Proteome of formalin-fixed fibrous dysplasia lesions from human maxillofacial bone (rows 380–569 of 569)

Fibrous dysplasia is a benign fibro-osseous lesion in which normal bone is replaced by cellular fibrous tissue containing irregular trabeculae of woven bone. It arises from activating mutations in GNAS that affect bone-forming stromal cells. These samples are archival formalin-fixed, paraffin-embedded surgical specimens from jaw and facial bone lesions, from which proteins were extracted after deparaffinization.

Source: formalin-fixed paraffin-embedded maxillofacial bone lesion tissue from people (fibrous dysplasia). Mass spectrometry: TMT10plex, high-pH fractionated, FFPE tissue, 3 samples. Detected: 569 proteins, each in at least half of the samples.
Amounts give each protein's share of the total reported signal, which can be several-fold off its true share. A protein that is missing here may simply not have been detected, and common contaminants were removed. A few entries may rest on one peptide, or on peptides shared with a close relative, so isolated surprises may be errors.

Gene name,Protein name,Share (%)
RPL4,Large ribosomal subunit protein uL4,0.025
PPIC,Peptidyl-prolyl cis-trans isomerase C,0.025
CCT3,T-complex protein 1 subunit gamma,0.024
VDAC1,Non-selective voltage-gated ion channel VDAC1,0.024
NENF,Neudesin,0.024
SOD3,Extracellular superoxide dismutase [Cu-Zn],0.024
BANF1,Barrier-to-autointegration factor,0.024
PTPA,Serine/threonine-protein phosphatase 2A activator,0.024
RNH1,Ribonuclease inhibitor,0.024
CAPZA1,F-actin-capping protein subunit alpha-1,0.024
PPP2R1A,Serine/threonine-protein phosphatase 2A 65 kDa regulatory subunit A alpha isoform,0.024
EIF5A,Eukaryotic translation initiation factor 5A-1,0.023
ACAN,Aggrecan core protein,0.023
CAVIN1,Caveolae-associated protein 1,0.023
SSB,Lupus La protein,0.023
ACADVL,"Very long-chain specific acyl-CoA dehydrogenase, mitochondrial",0.023
HDGF,Hepatoma-derived growth factor,0.023
DLD,"Dihydrolipoyl dehydrogenase, mitochondrial",0.023
GLRX,Glutaredoxin-1,0.022
PSMD5,26S proteasome non-ATPase regulatory subunit 5,0.022
SDF4,45 kDa calcium-binding protein,0.022
ANXA4,Annexin A4,0.022
DSTN,Destrin,0.022
PFDN2,Prefoldin subunit 2,0.022
TIMM8B,Mitochondrial import inner membrane translocase subunit Tim8 B,0.022
OLFML1,Olfactomedin-like protein 1,0.022
SARS1,"Serine--tRNA ligase, cytoplasmic",0.022
RPL7A,Large ribosomal subunit protein eL8,0.022
DBI,Acyl-CoA-binding protein,0.022
GAA,Lysosomal alpha-glucosidase,0.021
NSFL1C,NSFL1 cofactor p47,0.021
SERPING1,Plasma protease C1 inhibitor,0.021
CORO1B,Coronin-1B,0.021
BASP1,Brain acid soluble protein 1,0.021
TCP1,T-complex protein 1 subunit alpha,0.021
ATOX1,Copper transport protein ATOX1,0.02
IGHG4,Immunoglobulin heavy constant gamma 4,0.02
C1QBP,"Complement component 1 Q subcomponent-binding protein, mitochondrial",0.02
SRSF1,Serine/arginine-rich splicing factor 1,0.02
UQCRB,Cytochrome b-c1 complex subunit 7,0.02
ILK,Scaffold protein ILK,0.02
DLST,"Dihydrolipoyllysine-residue succinyltransferase component of 2-oxoglutarate dehydrogenase complex, mitochondrial",0.02
GBE1,"1,4-alpha-glucan-branching enzyme",0.02
IQGAP1,Ras GTPase-activating-like protein IQGAP1,0.02
LAMP2,Lysosome-associated membrane glycoprotein 2,0.02
CAPZA2,F-actin-capping protein subunit alpha-2,0.019
SRI,Sorcin,0.019
SERPINB6,Serpin B6,0.019
VDAC2,Non-selective voltage-gated ion channel VDAC2,0.019
CTSA,Lysosomal protective protein,0.019
TPPP3,Tubulin polymerization-promoting protein family member 3,0.019
PSME2,Proteasome activator complex subunit 2,0.019
AKR1A1,Aldo-keto reductase family 1 member A1,0.019
UFM1,Ubiquitin-fold modifier 1,0.019
PCBP2,Poly(rC)-binding protein 2,0.019
SRSF9,Serine/arginine-rich splicing factor 9,0.019
UGP2,UTP--glucose-1-phosphate uridylyltransferase,0.019
SEC31A,Protein transport protein Sec31A,0.019
ERP44,Endoplasmic reticulum resident protein 44,0.019
GARS1,Glycine--tRNA ligase,0.018
MAN2B1,Lysosomal alpha-mannosidase,0.018
THY1,Thy-1 membrane glycoprotein,0.018
MMP2,72 kDa type IV collagenase,0.018
F10,Coagulation factor X,0.018
BOLA2,BolA-like protein 2,0.018
PALLD,Palladin,0.018
CRK,Adapter molecule crk,0.018
NNMT,Nicotinamide N-methyltransferase,0.018
RPA3,Replication protein A 14 kDa subunit,0.018
CORO1C,Coronin-1C,0.018
BRK1,Protein BRICK1,0.018
EEF1D,Elongation factor 1-delta,0.017
CRABP2,Cellular retinoic acid-binding protein 2,0.017
YWHAE,14-3-3 protein epsilon,0.017
NUCB1,Nucleobindin-1,0.017
RAB7A,Ras-related protein Rab-7a,0.017
SNRPF,Small nuclear ribonucleoprotein F,0.017
RRBP1,Ribosome-binding protein 1,0.017
SNX3,Sorting nexin-3,0.017
CYCS,Cytochrome c,0.016
MDH1,"Malate dehydrogenase, cytoplasmic",0.016
ITGB1,Integrin beta-1,0.016
GLOD4,Glyoxalase domain-containing protein 4,0.016
GRN,Progranulin,0.016
KPNB1,Importin subunit beta-1,0.016
PSMB6,Proteasome subunit beta type-6,0.016
PSMA3,Proteasome subunit alpha type-3,0.016
RBM3,RNA-binding protein 3,0.016
MYL9,Myosin regulatory light polypeptide 9,0.016
PDCD6,Programmed cell death protein 6,0.016
CHP1,Calcineurin B homologous protein 1,0.016
ATIC,Bifunctional purine biosynthesis protein ATIC,0.016
ARHGAP1,Rho GTPase-activating protein 1,0.015
MACROH2A2,Core histone macro-H2A.2,0.015
RPL23A,Large ribosomal subunit protein uL23,0.015
GAS6,Growth arrest-specific protein 6,0.015
HDLBP,Vigilin,0.015
ARCN1,Coatomer subunit delta,0.015
RANBP1,Ran-specific GTPase-activating protein,0.015
AK3,"GTP:AMP phosphotransferase AK3, mitochondrial",0.015
LRRC15,Leucine-rich repeat-containing protein 15,0.014
RNPEP,Aminopeptidase B,0.014
SSR1,Translocon-associated protein subunit alpha,0.014
LRPAP1,Alpha-2-macroglobulin receptor-associated protein,0.014
ANXA7,Annexin A7,0.014
COPG1,Coatomer subunit gamma-1,0.014
CS,"Citrate synthase, mitochondrial",0.014
GGH,Gamma-glutamyl hydrolase,0.014
MVP,Major vault protein,0.014
CUTA,Protein CutA,0.013
TXNDC12,Thioredoxin domain-containing protein 12,0.013
OLA1,Obg-like ATPase 1,0.013
ARPC3,Actin-related protein 2/3 complex subunit 3,0.013
CNRIP1,CB1 cannabinoid receptor-interacting protein 1,0.013
PSME1,Proteasome activator complex subunit 1,0.012
SERPINA4,Kallistatin,0.012
PTK7,Inactive tyrosine-protein kinase 7,0.012
IGKV4-1,Immunoglobulin kappa variable 4-1,0.012
RPL17,Large ribosomal subunit protein uL22,0.012
COPE,Coatomer subunit epsilon,0.012
DDB1,DNA damage-binding protein 1,0.012
MYH10,Myosin-10,0.011
TUFM,"Elongation factor Tu, mitochondrial",0.011
PSMB1,Proteasome subunit beta type-1,0.011
CRKL,Crk-like protein,0.011
TMEM119,Transmembrane protein 119,0.011
FAU,Ubiquitin-like FUBI-ribosomal protein eS30 fusion protein,0.011
CAND1,Cullin-associated NEDD8-dissociated protein 1,0.011
MYOF,Myoferlin,0.01
MRC2,C-type mannose receptor 2,0.01
MAPK1,Mitogen-activated protein kinase 1,0.01
HNRNPF,Heterogeneous nuclear ribonucleoprotein F,0.0099
PSMD1,26S proteasome non-ATPase regulatory subunit 1,0.0097
CRTAP,Cartilage-associated protein,0.0095
TOM1,Target of Myb1 membrane trafficking protein,0.0095
PURA,Transcriptional activator protein Pur-alpha,0.0094
DDX1,ATP-dependent RNA helicase DDX1,0.0093
COPS8,COP9 signalosome complex subunit 8,0.0089
MYO1D,Unconventional myosin-Id,0.0086
CCT4,T-complex protein 1 subunit delta,0.0085
ACP1,Low molecular weight phosphotyrosine protein phosphatase,0.0084
MZB1,Marginal zone B- and B1-cell-specific protein,0.0083
NAGLU,Alpha-N-acetylglucosaminidase,0.0082
CFH,Complement factor H,0.0082
PSMD6,26S proteasome non-ATPase regulatory subunit 6,0.0081
PSMD9,26S proteasome non-ATPase regulatory subunit 9,0.008
PAWR,PRKC apoptosis WT1 regulator protein,0.0079
CTHRC1,Collagen triple helix repeat-containing protein 1,0.0078
PON1,Serum paraoxonase/arylesterase 1,0.0078
NUTF2,Nuclear transport factor 2,0.0076
ADH5,Alcohol dehydrogenase class-3,0.0076
RAB5B,Ras-related protein Rab-5B,0.0075
LRRC59,Leucine-rich repeat-containing protein 59,0.0073
RPS17,Small ribosomal subunit protein eS17,0.0071
ABHD14B,Putative protein-lysine deacylase ABHD14B,0.0069
NUDT16,U8 snoRNA-decapping enzyme,0.0069
CPNE1,Copine-1,0.0068
FNDC1,Fibronectin type III domain-containing protein 1,0.0068
SELENOM,Selenoprotein M,0.0068
PTGES3,Prostaglandin E synthase 3,0.0067
RPS8,Small ribosomal subunit protein eS8,0.0067
LAMTOR1,Ragulator complex protein LAMTOR1,0.0067
DYNC1I2,Cytoplasmic dynein 1 intermediate chain 2,0.0066
MATR3,Matrin-3,0.0066
PCNA,Proliferating cell nuclear antigen,0.0065
NES,Nestin,0.0065
P4HA2,Prolyl 4-hydroxylase subunit alpha-2,0.0064
GSTO1,Glutathione S-transferase omega-1,0.0063
TIMM13,Mitochondrial import inner membrane translocase subunit Tim13,0.006
DUSP3,Dual specificity protein phosphatase 3,0.0059
CLEC11A,C-type lectin domain family 11 member A,0.0058
CYB5B,Cytochrome b5 type B,0.0055
DPP7,Dipeptidyl peptidase 2,0.0055
ACAT1,"Acetyl-CoA acetyltransferase, mitochondrial",0.0052
COL16A1,Collagen alpha-1(XVI) chain,0.0049
CNPY2,Protein canopy homolog 2,0.0049
RAB14,Ras-related protein Rab-14,0.0047
SERBP1,SERPINE1 mRNA-binding protein 1,0.0045
DECR1,"2,4-dienoyl-CoA reductase [(3E)-enoyl-CoA-producing], mitochondrial",0.0044
PRKDC,DNA-dependent protein kinase catalytic subunit,0.0041
TPD52L2,Tumor protein D54,0.0041
CNPY4,Protein canopy homolog 4,0.0041
PRCP,Lysosomal Pro-X carboxypeptidase,0.0039
PSPC1,Paraspeckle component 1,0.0038
LSM8,U6 snRNA-associated Sm-like protein LSm8,0.0037
CAPN2,Calpain-2 catalytic subunit,0.0033
PGLYRP2,N-acetylmuramoyl-L-alanine amidase,0.0032
COPA,Coatomer subunit alpha,0.0031
ABRACL,Costars family protein ABRACL,0.0027
EPB41L2,Band 4.1-like protein 2,0.0025